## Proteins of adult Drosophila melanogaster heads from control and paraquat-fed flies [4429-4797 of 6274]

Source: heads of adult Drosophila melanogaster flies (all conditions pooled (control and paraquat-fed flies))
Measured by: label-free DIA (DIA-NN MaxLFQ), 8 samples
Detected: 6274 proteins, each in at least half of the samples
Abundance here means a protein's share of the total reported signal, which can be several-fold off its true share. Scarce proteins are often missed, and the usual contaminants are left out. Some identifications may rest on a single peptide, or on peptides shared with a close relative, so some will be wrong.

U4/U6.U5 small nuclear ribonucleoprotein 27 kDa protein (ytr)	13 ppm
Cysts, isoform C (cyst)	13 ppm
Microfibrillar-associated protein 1 (Mfap1)	13 ppm
RE35124p (BEST:HL05962)	13 ppm
mRNA-capping enzyme (mRNA-cap)	13 ppm
GEO08928p1 (Irbp18)	13 ppm
Uncharacterized protein, isoform C (Dmel\CG17233)	13 ppm
Alkaline phosphatase (Alp12)	13 ppm
RE35371p (Dmel\CG14153)	13 ppm
Geranylgeranyl transferase type I subunit beta (betaggt-I)	13 ppm
Rho-type guanine nucleotide exchange factor, isoform F (RtGEF)	13 ppm
Obelus (obe)	13 ppm
Protein virilizer (vir)	13 ppm
Signal transducer and transcription activator (Stat92E)	13 ppm
Rho GTPase activating protein at 19D, isoform D (RhoGAP19D)	13 ppm
Uncharacterized protein, isoform A (NP_649372)	13 ppm
Splicing factor 3B subunit 6 (Sf3b6)	13 ppm
Protein zer-1 homolog (CG12084)	13 ppm
GH23407p (NimB4)	13 ppm
Formin-like protein (Frl)	13 ppm
1-acyl-sn-glycerol-3-phosphate acyltransferase (Agpat1)	13 ppm
Prolyl 3-hydroxylase sudestada1 (sud1)	13 ppm
LP03706p (Dmel\CG1806)	13 ppm
FI07225p (Ski6)	13 ppm
Ubiquitin carboxyl-terminal hydrolase (Usp8)	13 ppm
Cleavage and polyadenylation specificity factor 73 (Cpsf73)	12 ppm
Lipoyl synthase, mitochondrial (Las)	12 ppm
Pre-rRNA-processing protein TSR1 homolog (Tsr1)	12 ppm
Mothers against decapentaplegic homolog (Med)	12 ppm
Uncharacterized protein, isoform D (Dmel\CG1847)	12 ppm
GH01794p (Rcd5)	12 ppm
Crossveinless c, isoform C (cv-c)	12 ppm
GH26575p (Nepl12)	12 ppm
Protein arginine N-methyltransferase 7 (Art7)	12 ppm
Conserved oligomeric Golgi complex subunit 7 (Cog7)	12 ppm
26S proteasome non-ATPase regulatory subunit 9 (CG9588)	12 ppm
Related to the N terminus of tre oncogene, isoform A (RN-tre)	12 ppm
Putative SERF-like protein (CG17931)	12 ppm
Transcription-associated protein 1 (Nipped-A)	12 ppm
CDP-diacylglycerol--glycerol-3-phosphate 3-phosphatidyltransferase (PGS1)	12 ppm
mRNA export factor Gle1 (Gle1)	12 ppm
GEO07911p1 (Dmel\CG3746)	12 ppm
GEO07182p1 (Dmel\CG11279)	12 ppm
Cyclin-dependent kinase 12 (Cdk12)	12 ppm
DNA-directed RNA polymerase I subunit RPA2 (Polr1B)	12 ppm
U6 snRNA phosphodiesterase 1 (CG16790)	12 ppm
IP13216p (tank)	12 ppm
ATP-dependent RNA helicase DDX47 (pths)	12 ppm
Tyrosine-protein kinase Fer (FER)	12 ppm
LD23303p (tst)	12 ppm
Non-specific lethal 1, isoform M (nsl1)	12 ppm
Glutathione S transferase E5 (GstE5)	12 ppm
LD41978p (Dmel\CG11964)	12 ppm
RING finger protein unkempt (unk)	12 ppm
Symplekin (Sym)	12 ppm
Homeobox protein cut (ct)	12 ppm
LD28549p (Dmel\CG10973)	12 ppm
alpha-1,2-Mannosidase (Edem2)	12 ppm
Protein THEM6 (BcDNA:RH58440)	12 ppm
Egalitarian, isoform B (egl)	12 ppm
Ragulator complex protein LAMTOR2 homolog (Lamtor2)	12 ppm
Glial lazarillo, isoform A (GLaz)	12 ppm
Mahogany (mah)	12 ppm
DShc protein (Shc)	12 ppm
NAD(+) kinase (CG6152)	12 ppm
Protein pigeon (pigeon)	12 ppm
Vacuolar protein sorting-associated protein 26C (DSCR3)	12 ppm
COMM domain-containing protein 10 homolog Vlet (Vlet)	12 ppm
S-adenosylmethionine decarboxylase proenzyme (SamDC)	12 ppm
Rho GTPase activating protein at 18B, isoform C (RhoGAP18B)	12 ppm
Protein FAM91A1 (Dmel\CG7600)	12 ppm
IP11926p (Dmel\CG11893)	12 ppm
LP06141p (Dmel\CG15544)	12 ppm
PfkB domain-containing protein (Dmel\CG2794)	12 ppm
WD repeat-containing protein 20 homolog (Wdr20)	12 ppm
Peptidoglycan-recognition protein LC (PGRP-LC)	12 ppm
Conserved oligomeric Golgi complex subunit 3 (Cog3)	12 ppm
IP16805p (RpL7-like)	12 ppm
Leucine-rich repeat-containing protein 59 (CT11439)	12 ppm
Uncharacterized protein, isoform A (CT28709)	12 ppm
Probable phenylalanine--tRNA ligase, mitochondrial (PheRS-m)	12 ppm
Eag-like K[+] channel, isoform A (Elk)	12 ppm
Pre-mRNA-splicing factor SPF27 (BCAS2)	12 ppm
Uncharacterized protein, isoform B (Dmel\CG7408)	12 ppm
Acetylcholine receptor subunit beta-like 2 (nAChRbeta2)	12 ppm
Cuticular protein 30B (Cpr30B)	12 ppm
FIP1-like 1 protein (Fip1)	12 ppm
RH58543p (Dmel\CG4607)	12 ppm
Actin-related protein 8 (Arp8)	12 ppm
Histone acetyltransferase type B catalytic subunit (Hat1)	12 ppm
RH22417p (Dmel\CG11158)	12 ppm
Weary, isoform B (wry)	12 ppm
RE69557p (SLC22A)	12 ppm
Distracted, isoform B (dsd)	12 ppm
FI21425p1 (Nlg2)	12 ppm
Enhancer of polycomb-like protein (E(Pc))	12 ppm
Protein draper (drpr)	12 ppm
E3 ubiquitin-protein ligase Bre1 (Bre1)	12 ppm
Dpr-interacting protein kappa, isoform A (DIP-kappa)	12 ppm
ADP-ribosylation factor-like 5 (Arl5)	12 ppm
Serine/threonine-protein kinase pelle (pll)	12 ppm
Ectopic P granules protein 5 homolog (Epg5)	12 ppm
GH16463p (62D9.a)	12 ppm
EG:8D8.3 protein (EG:8D8.3)	12 ppm
GH03795p (Dmel\CG18178)	12 ppm
Glycoprotein-N-acetylgalactosamine 3-beta-galactosyltransferase 1 (C1GalTA)	12 ppm
Alpha-mannosidase (LManI)	12 ppm
60S ribosomal export protein NMD3 (Nmd3)	12 ppm
Probable Rho GTPase-activating protein CG5521 (CG5521)	12 ppm
Uncharacterized protein CG3556 (CG3556)	12 ppm
IP09562p (Dmel\CG13670)	12 ppm
Vesicle transport protein USE1 (Use1)	12 ppm
IP09724p (Dmel\CG15877)	12 ppm
Protein quiver (Dmel\CG7781)	12 ppm
Uncharacterized protein, isoform G (Dmel\CG10543)	12 ppm
CG5276 protein (Dmel\CG5276)	12 ppm
Pre-mRNA-splicing factor 38 (Prp38)	12 ppm
Guanine nucleotide-binding protein subunit alpha homolog (cta)	12 ppm
Alpha-L-iduronidase (Idua)	12 ppm
GH16255p (jeb)	12 ppm
Uncharacterized protein, isoform H (CG32689)	12 ppm
Exosome complex component 10 homolog (Rrp6)	12 ppm
Acyltransferase (Dgat2)	12 ppm
Pre-mRNA-processing factor 17 (CDC40)	12 ppm
RE15216p (Dmel\CG33217)	12 ppm
Vacuolar fusion protein MON1 homolog (Mon1)	12 ppm
Zinc finger Ran-binding domain-containing protein 2 (Dmel\CG3732)	12 ppm
Elongator complex protein 1 (Elp1)	12 ppm
Methyl-CpG-binding domain protein 5/6 homolog sba (sba)	12 ppm
Off-track2 (otk2)	12 ppm
Something that sticks like glue, isoform A (snama)	12 ppm
cathepsin L (CtsL3)	11 ppm
Uncharacterized protein CG5902 (CG5902)	11 ppm
Mediator of RNA polymerase II transcription subunit 23 (MED23)	11 ppm
LD18447p (mRF1)	11 ppm
Midasin (Dmel\CG13185)	11 ppm
FI20187p1 (Dmel\CG18004)	11 ppm
rRNA methyltransferase 2, mitochondrial (Mrm2)	11 ppm
Large ribosomal subunit protein mL41 (mRpL41)	11 ppm
Coiled-coil domain-containing protein 43 (Dmel\CG9586)	11 ppm
MIP24391p (Dmel\CG8541)	11 ppm
RRM domain-containing protein (Dmel\CG3335)	11 ppm
Misexpression suppressor of ras 4, isoform A (MESR4)	11 ppm
LD21102p (Ugt35A1)	11 ppm
LD06392p (r2d2)	11 ppm
Cilia- and flagella-associated protein 20 (Bug22)	11 ppm
Uncharacterized protein, isoform D (CG15655)	11 ppm
UBX domain-containing protein 7 (Dmel\CG8892)	11 ppm
RCC1-like domain-containing protein (Dmel\CG3862)	11 ppm
Huntingtin interacting protein 1 (Hip1)	11 ppm
RE29777p (Dmel\CG10936)	11 ppm
Phosducin-like protein 3 (PhLP3)	11 ppm
Pre-mRNA-splicing factor Syf2 (Syf2)	11 ppm
THO complex protein 7 (thoc7)	11 ppm
Ribosome biogenesis regulatory protein (BcDNA:LD24586)	11 ppm
Battenin (Cln3)	11 ppm
Na[+]/H[+] hydrogen antiporter 1, isoform A (Nha1)	11 ppm
Selenide, water dikinase 2 (Sps2)	11 ppm
LD20423p (Dmel\CG9641)	11 ppm
RE23139p1 (CG32920)	11 ppm
Down syndrome cell adhesion molecule 4, isoform I (Dscam4)	11 ppm
Cadherin 74A, isoform A (Cad74A)	11 ppm
Uncharacterized protein (Dmel\CG43093)	11 ppm
Peptidyl-prolyl cis-trans isomerase (Dmel\CG7768)	11 ppm
Uncharacterized protein, isoform C (Dmel\CG13954)	11 ppm
Miles to go, isoform E (mtgo)	11 ppm
Nucleoside diphosphate kinase (nmdyn-D6)	11 ppm
UpSET, isoform A (upSET)	11 ppm
BcDNA.LD28120 (out)	11 ppm
Protein-lysine N-trimethyltransferase SMYD5 (Smyd5)	11 ppm
Alpha-Esterase-3, isoform A (alpha-Est3)	11 ppm
Negative elongation factor D (TH1)	11 ppm
ATP synthase F1 subunit epsilon (BcDNA:RE33866)	11 ppm
Dual specificity protein phosphatase Mpk3 (Mkp3)	11 ppm
Cytoplasmic tRNA 2-thiolation protein 1 (Ctu1)	11 ppm
GH23453p (CG8054)	11 ppm
Guided entry of tail-anchored proteins factor 1 (Dmel\CG32022)	11 ppm
Fatty acyl-CoA reductase (Dmel\CG12268)	11 ppm
Glutamyl-tRNA(Gln) amidotransferase subunit B, mitochondrial (GatB)	11 ppm
Anchor, isoform B (anchor)	11 ppm
FI03455p (CG2396)	11 ppm
ARF GTPase-activating protein Git (Git)	11 ppm
Zinc finger CCHC domain-containing protein 8 homolog (CG4622)	11 ppm
GRAM domain containing 1B, isoform E (GramD1B)	11 ppm
Cyclin-dependent kinase 5 activator (Cdk5alpha)	11 ppm
Integrator complex subunit 5 (omd)	11 ppm
Down syndrome cell adhesion molecule 3, isoform E (Dscam3)	11 ppm
DNA-directed RNA polymerase I subunit RPA1 (RpI1)	11 ppm
Uncharacterized protein (Dmel\CG13840)	11 ppm
EG:65F1.1 protein (EG:65F1.1)	11 ppm
IP10750p (betaG)	11 ppm
Cuticular protein 64Ad (Cpr64Ad)	11 ppm
IP21806p (cg10384)	11 ppm
LD47550p (Dmel\CG1671)	11 ppm
Protein ecdysoneless (ecd)	11 ppm
FI18412p1 (Prestin)	11 ppm
Cytochrome P450 6a22 (Cyp6a22)	11 ppm
LD10220p (Dmel\CG9205)	11 ppm
Conserved oligomeric Golgi complex subunit 5 (fws)	11 ppm
RNA polymerase I subunit F (Polr1F)	11 ppm
Myosin light chain alkali (Mlc1)	11 ppm
FI02004p (Dmel\CG5290)	11 ppm
Serine/threonine-protein kinase 11-interacting protein (mdcds_8484)	11 ppm
Teneurin-a (Ten-a)	11 ppm
Claret, isoform A (ca)	11 ppm
Phosphatidylcholine 2-acylhydrolase (Dmel\CG3009)	11 ppm
Transcription initiation factor TFIID subunit 6 (Taf6)	11 ppm
IP04131p (Dmel\CG12883)	11 ppm
AT02196p (Dmel\CG12093)	11 ppm
WW domain-containing oxidoreductase (Wwox)	11 ppm
LD29354p (Dmel\CG9636)	11 ppm
Protein suppressor of sable (su(sable))	11 ppm
Auxilin, isoform A (aux)	11 ppm
Gigas, isoform A (gig)	11 ppm
FI21110p1 (Dmel\CG15747)	11 ppm
LD44652p (sut1)	11 ppm
Homeobox protein extradenticle (exd)	11 ppm
Poly(ADP-ribose) glycohydrolase (Parg)	11 ppm
LD24646p (pch2)	11 ppm
Mevalonate kinase (Mvk)	11 ppm
Mitochondrial ribosomal protein L48, isoform A (mRpL48)	11 ppm
Histone acetyltransferase MOF (mof)	11 ppm
Uncharacterized protein, isoform B (LD05530)	11 ppm
Toutatis, isoform E (tou)	11 ppm
Peptidyl-prolyl cis-trans isomerase (Dmel\CG17266)	11 ppm
Uncharacterized protein, isoform A (CG30347)	11 ppm
D19A (D19A)	11 ppm
DAZ-associated protein 2 (Dmel\CG34125)	11 ppm
LP02352p (Dmel\CG18596)	11 ppm
GH15831p (Dmel\CG5466)	11 ppm
Grunge, isoform J (Gug)	11 ppm
Dpr-interacting protein alpha, isoform A (DIP-alpha)	11 ppm
Protein TRC8 homolog (Trc8)	11 ppm
Heat shock protein cognate 20 (Hsc20)	11 ppm
V-type proton ATPase subunit (VhaM9.7-c)	11 ppm
Uncharacterized protein, isoform B (Dmel\CG12502)	11 ppm
GH05443p (repo)	11 ppm
Serine protease grass (grass)	11 ppm
Uncharacterized protein, isoform G (Dmel\CG5850)	11 ppm
Protein HGH1 homolog (CG6073)	11 ppm
Solute carrier organic anion transporter family member (Oatp33Ea)	11 ppm
CG2555-PA (Cpr11B)	11 ppm
GEO08248p1 (Orcokinin)	11 ppm
Tryptophan 5-monooxygenase (Trh)	11 ppm
Queuine tRNA-ribosyltransferase accessory subunit 2 (CG3434)	11 ppm
Carboxylic ester hydrolase (Est-Q)	11 ppm
RNA-binding protein NOB1 (Dmel\CG2972)	11 ppm
FI02810p (38B.13)	11 ppm
Synaptic plasticity regulator PANTS (Dmel\CG15908)	11 ppm
Chascon, isoform D (chas)	11 ppm
5'-deoxynucleotidase HDDC2 (BcDNA:LD22339)	11 ppm
Keren (Krn)	11 ppm
Chromatin-remodeling ATPase INO80 (Ino80)	11 ppm
PI-3 kinase (Pi3K92E)	11 ppm
EG:BACR42I17.2 protein (EG:BACR42I17.2)	11 ppm
Protein CLEC16A homolog (ema)	11 ppm
Beag (beag)	11 ppm
MPN domain-containing protein CG4751 (CG4751)	11 ppm
GH04538p (Dmel\CG8785)	11 ppm
SD10554p (Yqy)	11 ppm
GPI ethanolamine phosphate transferase 2 (PIG-G)	11 ppm
RE42193p (Dmel\CG1172)	11 ppm
Histone deacetylase (HDAC4)	11 ppm
Translation machinery-associated protein 16 homolog (CG15027)	11 ppm
Uncharacterized protein, isoform A (SPH198)	11 ppm
Zinc finger protein su(Hw) (su(Hw))	11 ppm
IP09831p (NimB5)	11 ppm
Fl(2)d-associated complex component (Flacc)	11 ppm
GH26463p (Pask)	11 ppm
Receptor protein serine/threonine kinase (tkv)	11 ppm
Protein sevenless (sev)	11 ppm
Ribonuclease Z, mitochondrial (RNaseZ)	11 ppm
Lethal (2) 05714, isoform B (l(2)05714)	11 ppm
FI22004p1 (cg7879)	11 ppm
GH14155p (Nepl14)	11 ppm
Protein strawberry notch (sno)	11 ppm
FI20143p1 (Dmel\CG10151)	11 ppm
FI07206p (PNKP)	10 ppm
FI08815p (Dmel\CG6479)	10 ppm
Uncharacterized protein, isoform C (Dmel\CG15160)	10 ppm
UV radiation resistance-associated gene protein (Uvrag)	10 ppm
LD47413p (CG6316)	10 ppm
DnaJ homolog subfamily B member 9 (Dmel\CG7133)	10 ppm
Suppressor of fused homolog (Su(fu))	10 ppm
GH01279p (Dmel\CG7509)	10 ppm
5'-nucleotidase (veil)	10 ppm
non-specific serine/threonine protein kinase (anon-WO0257455.15)	10 ppm
GH07914p (BG:DS00941.11)	10 ppm
LD23779p (Tsc1)	10 ppm
RNA helicase (Hlc)	10 ppm
RE43931p (Dmel\CG6055)	10 ppm
Dopamine D2-like receptor (Dop2R)	10 ppm
Dally-like, isoform A (dlp)	10 ppm
Furin-like protease 2 (Fur2)	10 ppm
HECT-type E3 ubiquitin transferase (NM_140022.1)	10 ppm
MIP05602p (Spn31A)	10 ppm
Inhibitor of growth protein (Dmel\CG7379)	10 ppm
18 wheeler (18w)	10 ppm
GTPase-activating protein CdGAPr (CdGAPr)	10 ppm
Trabuco, isoform C (tbc)	10 ppm
Nucleolar protein 16 (BcDNA:RE07994)	10 ppm
MOXD1 homolog 2 (olf413)	10 ppm
GEO08445p1 (Dmel\CG9686)	10 ppm
RING-type E3 ubiquitin transferase (Dmel\CG1317)	10 ppm
Protein phosphatase (Dmel\CG12091)	10 ppm
Vacuolar protein sorting-associated protein 52 homolog (Vps52)	10 ppm
GH10366p (dSLC5A2)	10 ppm
Integrator complex subunit 10 (IntS10)	10 ppm
5-aminolevulinate synthase (Alas)	10 ppm
Complex I-9kD (anon-EST:Posey214)	10 ppm
Glutamyl-tRNA(Gln) amidotransferase subunit A, mitochondrial (GatA)	10 ppm
GH10083p (Dmel\CG3823)	10 ppm
BVES (bves)	10 ppm
LD22649p (red)	10 ppm
RE67794p (Dmel\CG7246)	10 ppm
LD21442p (scaf6)	10 ppm
Eukaryotic translation initiation factor 4G2, isoform A (eIF4G2)	10 ppm
Glutamine--fructose-6-phosphate transaminase (isomerizing) (Gfat1)	10 ppm
Protein partner of snf, isoform B (pps)	10 ppm
Uncharacterized protein, isoform A (Dmel\CG9664)	10 ppm
Uncharacterized protein, isoform A (CG15512)	10 ppm
Pi3K21B, isoform B (Pi3K21B)	10 ppm
Transcription factor BTF3 (Dmel\CG11835)	10 ppm
GEO04055p1 (Dmel\CG15012)	10 ppm
GH15549p (CG1809)	10 ppm
IP09819p (Dmel\CG15602)	10 ppm
Trafficking protein particle complex subunit 10 (SIDL)	10 ppm
Barricade, isoform A (barc)	10 ppm
Poly(A) RNA polymerase, mitochondrial (MTPAP)	10 ppm
Transcription initiation factor TFIID subunit 7 (Taf7)	10 ppm
Organic cation transporter-like protein (Orct2)	10 ppm
Cell division cycle 16 (Cdc16)	10 ppm
GEO11142p1 (Dmel\CG7130)	10 ppm
Cysteine protease (Atg4a)	10 ppm
Probable deoxyhypusine synthase (CG8005)	10 ppm
THUMP domain-containing protein 1 homolog (CG15014)	10 ppm
RINT1-like protein (Rint1)	10 ppm
SD02261p (Trpml)	10 ppm
Large ribosomal subunit protein mL55 (mRpL55)	10 ppm
Uncharacterized protein, isoform C (Dmel\CG17364)	10 ppm
Splicing factor 3B subunit 4 (Spx)	10 ppm
Putative rRNA methyltransferase (dSpb1)	10 ppm
RNA helicase (Rs1)	10 ppm
Vacuolar protein sorting-associated protein 51 homolog (Vps51)	10 ppm
FI03527p (Dmel\CG15651)	10 ppm
CG2124 (Dmel\CG2124)	10 ppm
Calcium release-activated calcium channel protein 1 (Orai)	10 ppm
DNA-directed RNA polymerase II subunit RPB3 (Polr2C)	10 ppm
Protein windbeutel (wbl)	9.9 ppm
Maternal effect protein staufen (stau)	9.9 ppm
LD10434p (Dmel\CG6769)	9.9 ppm
Common Dpr-interacting protein (cDIP)	9.9 ppm
Putative 1-phosphatidylinositol 3-phosphate 5-kinase (fab1)	9.9 ppm
RUN and TBC1 domain-containing protein 3 (Dmel\CG12241)	9.9 ppm
Uncharacterized protein, isoform B (Dmel\CG31102)	9.9 ppm
Protein Aatf (Aatf)	9.9 ppm
Putative lipoyltransferase 2, mitochondrial (Lipt2)	9.9 ppm
Regulatory protein zeste (Dmel\CG3995)	9.9 ppm
FI17609p1 (Dmel\CG31205)	9.9 ppm
Gram-negative bacteria-binding protein 2 (GNBP2)	9.8 ppm
Lariat debranching enzyme (ldbr)	9.8 ppm
Uncharacterized protein CG43867 (CG43867)	9.8 ppm
Bruno 3, isoform Q (bru3)	9.8 ppm
Alpha N-terminal protein methyltransferase 1 (Ntmt)	9.8 ppm
Adrenodoxin-like protein 1, mitochondrial (Fdx1)	9.8 ppm
Pre-mRNA-splicing factor Slu7 (Slu7)	9.8 ppm
3-phosphoinositide-dependent protein kinase 1 (Pdk1)	9.8 ppm
Testin (Tes)	9.8 ppm
GH09650p (Hap40)	9.8 ppm